Pyruvate dehydrogenase E1 component subunit alpha, testis-specific form, mitochondrial (Pdha2), Rattus norvegicus

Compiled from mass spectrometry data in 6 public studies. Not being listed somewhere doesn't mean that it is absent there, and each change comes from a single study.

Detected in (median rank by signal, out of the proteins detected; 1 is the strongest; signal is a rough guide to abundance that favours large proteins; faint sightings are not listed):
spermatids	#170 of 4200 (1 study)
spermatocytes	#190 of 4300 (1 study)
testis	#490 of 3000 (4 studies, 280 to 990)
Sertoli cells	#1400 of 4400 (1 study)

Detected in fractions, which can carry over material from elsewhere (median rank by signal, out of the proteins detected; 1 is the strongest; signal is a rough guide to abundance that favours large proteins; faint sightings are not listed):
spermatids, manchette	#330 of 1700 (1 study)

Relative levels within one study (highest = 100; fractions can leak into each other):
liver 100, testis 47
testis 100

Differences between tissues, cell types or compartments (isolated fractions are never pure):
Rattus norvegicus | testis vs liver, both fresh frozen | quantified only in testis frozen (n=4)
Rattus norvegicus | testis vs kidney | quantified only in testis (n=4)